Act87E, Actin-87E, Drosophila melanogaster [P10981]

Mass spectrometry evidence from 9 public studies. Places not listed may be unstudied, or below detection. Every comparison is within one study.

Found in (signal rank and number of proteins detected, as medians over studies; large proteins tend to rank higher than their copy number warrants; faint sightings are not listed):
head  no. 83 of 4600 (2 studies, 5 to 160)
flight muscle  no. 73 of 2200 (1 study)
testis  no. 920 of 5700 (1 study)
male accessory gland  no. 530 of 1600 (1 study)
midgut  no. 660 of 1400 (3 studies, 10 to 890)

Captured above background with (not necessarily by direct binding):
ER BirA*G3-ER vs cytosolic V5-TurboID labeling — NeutrAvidin pull-downs of biotinylated proteins from fat body of Drosophila melanogaster larvae 0 h after wing imaginal disc ablation — 2.5x (n=3)